== UDP-glucuronosyltransferase (LOC100623504) in Sus scrofa ==

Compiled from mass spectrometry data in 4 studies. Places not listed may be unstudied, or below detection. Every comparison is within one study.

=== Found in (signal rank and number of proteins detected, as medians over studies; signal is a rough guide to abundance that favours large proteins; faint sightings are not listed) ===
liver; #170 of 1900 (1 study)
kidney; #1200 of 3300 (1 study)
pancreas; #3700 of 6000 (1 study)

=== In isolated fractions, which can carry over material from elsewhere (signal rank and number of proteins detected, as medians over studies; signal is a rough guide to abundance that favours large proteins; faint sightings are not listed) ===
liver, microsomes; #60 of 1800 (1 study)